# HCF101 (Fe-S cluster assembly factor HCF101, chloroplastic) in Oryza sativa

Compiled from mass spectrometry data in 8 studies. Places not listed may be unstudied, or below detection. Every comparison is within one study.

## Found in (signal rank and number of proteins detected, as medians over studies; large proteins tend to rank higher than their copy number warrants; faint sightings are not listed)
leaf | rank 1900 of 6800 (6 studies, 600 to 5500)
seedling | rank 1500 of 4200 (1 study)
leaf (Oryza sativa with Magnaporthe oryzae) | rank 1500 of 2300 (1 study)
shoot (Oryza sativa with Rhizoctonia solani) | rank 2900 of 4300 (1 study)